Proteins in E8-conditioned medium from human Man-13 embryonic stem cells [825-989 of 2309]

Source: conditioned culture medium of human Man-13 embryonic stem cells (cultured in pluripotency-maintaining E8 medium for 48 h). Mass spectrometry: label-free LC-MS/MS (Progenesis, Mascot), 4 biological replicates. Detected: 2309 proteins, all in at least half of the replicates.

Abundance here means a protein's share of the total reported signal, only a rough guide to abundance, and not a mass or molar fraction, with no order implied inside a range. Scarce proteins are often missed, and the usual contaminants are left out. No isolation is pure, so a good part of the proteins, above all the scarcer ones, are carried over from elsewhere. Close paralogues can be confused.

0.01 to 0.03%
A0A087X1K9 (cDNA FLJ60607, highly similar to Acyl-protein thioesterase 1 (EC 3.1.2.-)); ADSS (Adenylosuccinate synthetase isozyme 2) [A0A024R5Q7]; AKT3 (RAC-gamma serine/threonine-protein kinase) [Q9Y243]: annotated in: nucleus and cytoplasm; ATP5F1A (ATP synthase F(1) complex subunit alpha, mitochondrial) [P25705]: annotated in: mitochondrion and cell membrane; B2R7E8 (cDNA, FLJ93412, highly similar to Homo sapiens replication protein A2, 32kDa (RPA2), mRNA); B3GNT2 (N-acetyllactosaminide beta-1,3-N-acetylglucosaminyltransferase 2) [Q9NY97]: annotated in: Golgi; B3KUM4 (Peptidylprolyl isomerase); BCCIP (BRCA2 and CDKN1A-interacting protein) [Q9P287]: annotated in: nucleus and cytoplasm; BCL2L13 (Bcl-2-like protein 13) [Q9BXK5]: annotated in: mitochondrion and nucleus.
BZW2 (Basic leucine zipper and W2 domains 2, isoform CRA_a) [B5MCE7]; C1orf123 (UPF0587 protein C1orf123) [CA123_HUMAN]; CADM1 (Cell adhesion molecule 1) [F5H0H5]; CADM4 (Cell adhesion molecule 4) [Q8NFZ8]: annotated in: membrane; CALD1 (Caldesmon) [Q05682]: annotated in: cytoplasm and cytoskeleton; CDH6 (Cadherin-6) [D6RF86]; CKMT1A (Creatine kinase U-type, mitochondrial) [P12532]: annotated in: mitochondrion; CLINT1 (Clathrin interactor 1 isoform 1) [A0A0S2Z4Y4]; COPE (Coatomer subunit epsilon) [A0A087X0I4].
COQ6 (Ubiquinone biosynthesis monooxygenase COQ6, mitochondrial) [Q9Y2Z9]: annotated in: mitochondrion and Golgi; CRKL (Crk-like protein) [P46109]; CTNNA1 (Catenin alpha-1) [P35221]: annotated in: cytoplasm and cytoskeleton; CTPS1 (CTP synthase 1) [P17812]: annotated in: cytoplasm and cytosol; CXADR (Coxsackievirus and adenovirus receptor) [P78310]: annotated in: cell membrane and basolateral cell membrane; DDT (D-dopachrome decarboxylase) [P30046]: annotated in: cytoplasm; DHX9 (ATP-dependent RNA helicase A) [Q08211]: annotated in: nucleus and nucleoplasm; DYNLL1 (Dynein light chain 1, cytoplasmic) [P63167]: annotated in: cytoplasm and cytoskeleton; EIF2S3/EIF2S3B (Eukaryotic translation initiation factor 2 subunit 3) [P41091]: annotated in: cytoplasm and cytosol.
EIF3S8 (Eukaryotic translation initiation factor 3 subunit C) [H3BPE3]; EPHA7 (Ephrin type-A receptor 7) [Q15375]: annotated in: cell membrane; FAT1 (Protocadherin Fat 1) [A0A087WVP1]; FBLN2 (Fibulin-2) [P98095]: annotated in: secreted and extracellular space; GANAB (Neutral alpha-glucosidase AB) [Q14697]: annotated in: endoplasmic reticulum and Golgi; GDF11 (Growth/differentiation factor 11) [H0YI30]; GNPTG (N-acetylglucosamine-1-phosphotransferase subunit gamma) [Q9UJJ9]: annotated in: secreted and Golgi; HARS (Histidine--tRNA ligase, cytoplasmic) [B3KWE1]; HCFC1 (Host cell factor 1) [P51610]: annotated in: cytoplasm and nucleus.
HN1L (Hematological and neurological-expressed 1-like protein) [B4E1P3]; HPRT1 (Hypoxanthine-guanine phosphoribosyltransferase) [P00492]: annotated in: cytoplasm; IARS1 (Isoleucine--tRNA ligase, cytoplasmic) [P41252]: annotated in: cytoplasm and cytosol; IHPK2 (Inositol hexaphosphate kinase 2, isoform CRA_e) [B2RCP4]; IPO7 (Importin-7) [O95373]: annotated in: cytoplasm and nucleus; IRGQ (Immunity-related GTPase family Q protein) [Q8WZA9]: annotated in: lysosome and cytoplasmic vesicle; ITLN2 (Intelectin-2) [Q8WWU7]: annotated in: secreted; K7ERY7 (60S ribosomal protein L27); KPNA4 (Importin subunit alpha-3) [O00629]: annotated in: cytoplasm and nucleus.
LAD1 (Ladinin-1) [O00515]: annotated in: secreted and extracellular space; LASP1 (LIM and SH3 protein 1, isoform CRA_b) [F6S2S5]; MKI67 (Antigen KI-67) [A0A087WV66]; NAA15 (N-alpha-acetyltransferase 15, NatA auxiliary subunit) [A0A0B4J1W3]; NLGN4Y (Neuroligin-4, Y-linked) [Q8NFZ3]: annotated in: cell membrane and postsynaptic density membrane; NMT1/NMT2 (Glycylpeptide N-tetradecanoyltransferase 1) [P30419]: annotated in: cytoplasm and cytosol; NT5DC1 (5'-nucleotidase domain-containing protein 1) [Q5TFE4]; PABPC1 (Polyadenylate-binding protein) [B1ANR1]; PAFAH1B1 (Platelet-activating factor acetylhydrolase IB subunit beta) [P43034]: annotated in: cytoplasm and cytoskeleton.
PCDHB2 (Protocadherin beta-2) [Q9Y5E7]: annotated in: cell membrane; PCSK1 (Proprotein convertase subtilisin/kexin type 1) [A1L3V6]; PITPNB (Phosphatidylinositol transfer protein beta isoform) [B3KYB6]; PLOD1 (Procollagen-lysine 1, 2-oxoglutarate 5-dioxygenase 1, isoform CRA_a) [Q5JXB7]; PLXDC2 (Plexin domain-containing protein 2) [Q6UX71]: annotated in: membrane; PRPF19 (Pre-mRNA-processing factor 19) [Q9UMS4]: annotated in: nucleus and nucleoplasm; PSMB5 (Proteasome subunit beta type-5) [P28074]: annotated in: cytoplasm and nucleus; PSPH (Phosphoserine phosphatase, isoform CRA_a) [C9JEJ7]; PTPRG (Receptor-type tyrosine-protein phosphatase gamma) [P23470]: annotated in: membrane.
PTPRS (Receptor-type tyrosine-protein phosphatase S) [Q13332]: annotated in: cell membrane and cell projection; RAB1A/RAB14/RAB15/… (Ras-related protein Rab-1A) [P62820]: annotated in: Golgi and endoplasmic reticulum; RANGAP1 (Ran GTPase activating protein 1, isoform CRA_d) [B0QYT4]; ROR1 (Inactive tyrosine-protein kinase transmembrane receptor ROR1) [A0A0A0MTJ5]; RPL10 (60S ribosomal protein L10) [A6QRI9]; RPL14 (Large ribosomal subunit protein eL14) [P50914]: annotated in: cytoplasm; RPL21 (RPL21 protein) [Q6IAX2]; RPL35A (Large ribosomal subunit protein eL33) [P18077]: annotated in: cytoplasm; RPS13 (Small ribosomal subunit protein uS15) [P62277]: annotated in: cytoplasm and nucleus.
RPS27 (40S ribosomal protein S27) [Q5T4L4]; RPS9 (40S ribosomal protein S9) [A8MXK4]; RTRAF (RNA transcription, translation and transport factor protein) [G3V4C6]; RUVBL1 (RuvB-like 1) [Q9Y265]: annotated in: nucleus and nucleoplasm; SCP2 (Non-specific lipid-transfer protein) [NLTP_HUMAN]; SEPTIN7 (Septin-7) [Q16181]: annotated in: cytoplasm and chromosome; SLC16A1 (Solute carrier family 16 (Monocarboxylic acid transporters), member 1, isoform CRA_b) [A0A024R0H1]; SORT1 (Sortilin) [Q99523]: annotated in: Golgi and endosome membrane; SRM (Spermidine synthase) [P19623].
SUMO2 (Small ubiquitin-related modifier) [A0A024R8S3]; TCEA1/TCEA2 (Transcription elongation factor A protein 1) [P23193]: annotated in: nucleus; TFG (Protein TFG) [Q92734]: annotated in: endoplasmic reticulum; TLN1 (Talin-1) [Q9Y490]: annotated in: cell projection and ruffle membrane; TMPO (Thymopoietin, isoform CRA_c) [A0A024RBE7]; TPP2 (Tripeptidyl-peptidase 2) [P29144]: annotated in: cytoplasm and nucleus; TUBB4B/TUBB8 (Tubulin beta-4B chain) [P68371]: annotated in: cytoplasm and cytoskeleton; UBE2H (Ubiquitin-conjugating enzyme E2 H) [P62256]; UCHL3 (Ubiquitin carboxyl-terminal hydrolase isozyme L3) [P15374]: annotated in: cytoplasm.
UFM1 (Ubiquitin-fold modifier 1) [P61960]: annotated in: nucleus and cytoplasm; ZNF688 (Zinc finger protein 688) [H3BR26].

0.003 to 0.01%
ABCF1 (ATP-binding cassette sub-family F member 1) [Q8NE71]: annotated in: cytoplasm and nucleus; ABRACL (Costars family protein ABRACL) [Q9P1F3]; ARPC2 (Actin-related protein 2/3 complex subunit 2) [O15144]: annotated in: cytoplasm and cytoskeleton; ATP13A1 (Endoplasmic reticulum transmembrane helix translocase) [Q9HD20]: annotated in: endoplasmic reticulum; ATRN (Attractin) [O75882]: annotated in: cell membrane and secreted; AXL (Tyrosine-protein kinase receptor UFO) [P30530]: annotated in: cell membrane; B2RCN5 (cDNA, FLJ96176, highly similar to Homo sapiens cadherin 4, type 1, R-cadherin (retinal) (CDH4), mRNA); B3KXM2 (Serine/threonine-protein phosphatase); B4DHX4 (cDNA FLJ52902, highly similar to Rab GDP dissociation inhibitor alpha); B4DIS6 (cDNA FLJ56443, highly similar to Putative ATP-dependent RNA helicase DHX33 (EC 3.6.1.-)); B4DPK8 (cDNA FLJ55127, highly similar to Heterogeneous nuclear ribonucleoprotein L); B4DWL1 (cDNA FLJ59240, highly similar to Far upstream element-binding protein 1); B4GALT4 (UDP-Gal:betaGlcNAc beta 1,4-galactosyltransferase, polypeptide 4) [B2RAZ5]; BUB3 (Mitotic checkpoint protein BUB3) [O43684]: annotated in: nucleus and chromosome; CASP3 (Caspase-3) [P42574]: annotated in: cytoplasm; CCAR2 (Cell cycle and apoptosis regulator protein 2) [Q8N163]: annotated in: nucleus and cytoplasm; CD2AP (CD2-associated protein) [Q9Y5K6]: annotated in: cytoplasm and cytoskeleton; CORO1B (Coronin) [A0A087WW53]; CSRP1 (Cysteine and glycine-rich protein 1) [P21291]: annotated in: nucleus; CXCL5 (C-X-C motif chemokine 5) [P42830]: annotated in: secreted; CYTL1 (Cytokine-like protein 1) [Q9NRR1]: annotated in: secreted; DDAH1 (Dimethylarginine dimethylaminohydrolase 1, isoform CRA_b) [B4E3V1]; DYNC1LI1 (Cytoplasmic dynein 1 light intermediate chain 1) [Q9Y6G9]: annotated in: cytoplasm and chromosome; DYNLRB1 (Dynein light chain roadblock-type 1) [B1AKR6]; EIF3K (Eukaryotic translation initiation factor 3 subunit K) [Q9UBQ5]: annotated in: nucleus and cytoplasm; EIF3M (Eukaryotic translation initiation factor 3 subunit M) [Q7L2H7]: annotated in: cytoplasm; EIF4G1 (Eukaryotic translation initiation factor 4 gamma 1) [H7C0V6]; GLDC (Glycine dehydrogenase (decarboxylating), mitochondrial) [P23378]: annotated in: mitochondrion; GMPS (GMP synthase [glutamine-hydrolyzing]) [P49915]: annotated in: cytoplasm and cytosol.
GNAI2/GNAI1 (Guanine nucleotide-binding protein G(i) subunit alpha-2) [P04899]: annotated in: cytoplasm and cytoskeleton; GNB1 (Guanine nucleotide binding protein (G protein), beta polypeptide 1, isoform CRA_a) [B3KVK2]; GOT2 (Aspartate aminotransferase) [A8K482]; H0Y8S0 (cDNA FLJ51903, highly similar to Stress-70 protein, mitochondrial); HNRNPF (Heterogeneous nuclear ribonucleoprotein F) [P52597]: annotated in: nucleus and nucleoplasm; HNRNPR (Heterogeneous nuclear ribonucleoprotein R) [O43390]: annotated in: nucleus and microsome; HNRPUL1 (Heterogeneous nuclear ribonucleoprotein U-like 1, isoform CRA_a) [A0A024R0J9]; IQGAP2 (Ras GTPase-activating-like protein IQGAP2) [Q13576]; LAMA5 (Laminin subunit alpha-5) [O15230]: annotated in: secreted and extracellular space; LRP1 (Prolow-density lipoprotein receptor-related protein 1) [Q07954]: annotated in: cell membrane and membrane; MYL1/MYL6 (Myosin light chain 1/3, skeletal muscle isoform) [P05976]; NAE1 (NEDD8-activating enzyme E1 regulatory subunit) [Q13564]: annotated in: cell membrane; NOMO1 (Nodal modulator 1) [H3BPS9]; OLFM1 (Noelin) [Q99784]: annotated in: secreted and synapse; PBDC1 (Protein PBDC1) [Q9BVG4]; PIN4 (Peptidyl-prolyl cis-trans isomerase NIMA-interacting 4) [Q9Y237]: annotated in: nucleus and nucleolus; PKIB (cAMP-dependent protein kinase inhibitor beta) [Q9C010]; PLOD3 (Multifunctional procollagen lysine hydroxylase and glycosyltransferase LH3) [O60568]: annotated in: rough endoplasmic reticulum and endoplasmic reticulum; PLXNB2 (PLXNB2 protein) [A0PK02]; PSMD5 (26S proteasome non-ATPase regulatory subunit 5) [Q16401]; PTPRK (Receptor-type tyrosine-protein phosphatase kappa) [Q15262]: annotated in: cell junction and adherens junction; Q659F9 (cDNA FLJ56307, highly similar to Ubiquitin thioesterase protein OTUB1 (EC 3.4.-.-)); RHOB (Rho-related GTP-binding protein RhoB) [P62745]: annotated in: late endosome membrane and cell membrane; RIF1 (Telomere-associated protein RIF1) [Q5UIP0]: annotated in: nucleus and chromosome; ROBO1 (ROBO1 protein) [Q1RMC8]; RPL13AP3 (Putative ribosomal protein uL13-like) [Q6NVV1]; RPL18A (60S ribosomal protein L18a) [M0R117]; RPL38 (Ribosomal protein L38, isoform CRA_a) [A0A024R8P8]; RPS21 (RPS21 protein) [Q9BYK1].
SAE1 (SUMO-1 activating enzyme subunit 1, isoform CRA_b) [B3KNJ4]; SEC24C (SEC24 related gene family, member C (S. cerevisiae), isoform CRA_a) [A0A024QZM6]; SEMA3F (Semaphorin-3F) [Q13275]: annotated in: secreted; SF3A2 (Splicing factor 3A subunit 2) [Q15428]: annotated in: nucleus; SGCE (Epsilon-sarcoglycan) [B7Z2R4]; SLC38A2 (Solute carrier family 38, member 2, isoform CRA_b) [A0A024R0W3]; SNRPA (U1 small nuclear ribonucleoprotein A) [P09012]: annotated in: nucleus; SPTB (Spectrin beta chain, erythrocytic) [P11277]: annotated in: cytoplasm and cytoskeleton; SUGT1 (Protein SGT1 homolog) [Q9Y2Z0]: annotated in: cytoplasm and nucleus; TPR (Nucleoprotein TPR) [P12270]: annotated in: nucleus and nuclear pore complex; UBE2A (Ubiquitin-conjugating enzyme E2 A) [A0A0D9SEZ6]; USP9X (Ubiquitin specific peptidase 9, X-linked, isoform CRA_b) [D3DWB6]; VBP1 (Prefoldin subunit 3) [P61758]: annotated in: cytoplasm and nucleus; WDR12 (Ribosome biogenesis protein WDR12) [Q9GZL7]: annotated in: nucleus and nucleolus; ZMYND8 (Protein kinase C-binding protein 1) [A0A0A0MTK7].